PA1673 – Bacteriohemerythrin in Pseudomonas aeruginosa

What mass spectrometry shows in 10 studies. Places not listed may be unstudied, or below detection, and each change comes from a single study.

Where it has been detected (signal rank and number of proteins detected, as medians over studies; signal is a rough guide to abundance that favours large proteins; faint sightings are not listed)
- cultured cells (Pseudomonas aeruginosa with Pseudomonas phage WCHPA-P1) [rank 280 of 3400 (1 study)]
- intracellular in epithelial cells (Pseudomonas aeruginosa with Homo sapiens) [rank 1400 of 4200 (1 study)]
- cultured cells [rank 1100 of 2700 (8 studies, middle half 900 to 1600)]

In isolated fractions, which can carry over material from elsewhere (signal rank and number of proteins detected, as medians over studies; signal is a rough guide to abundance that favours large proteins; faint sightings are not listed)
- cultured cells, membranes [rank 570 of 3600 (1 study)]

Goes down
- Pseudomonas aeruginosa clinical isolate LESB58 grown in cation-adjusted Mueller-Hinton broth; carbenicillin (4 h) vs untreated 4 h control: 18× (n=4)
- Pseudomonas aeruginosa clinical isolate LESB58 grown in cation-adjusted Mueller-Hinton broth; piperacillin (4 h) vs untreated 4 h control: 2.3× (n=4)
- Pseudomonas aeruginosa cultured in LB medium to early stationary phase; oxaborole-resistant mutant 5 vs wild type: 2.3× (n=4)
- Pseudomonas aeruginosa cultured in LB medium to early stationary phase; oxaborole-resistant mutant 7 vs wild type: 2.3× (n=4)
- Pseudomonas aeruginosa cultured in LB medium to early stationary phase; oxaborole-resistant mutant 11 vs wild type: 1.8× (n=4)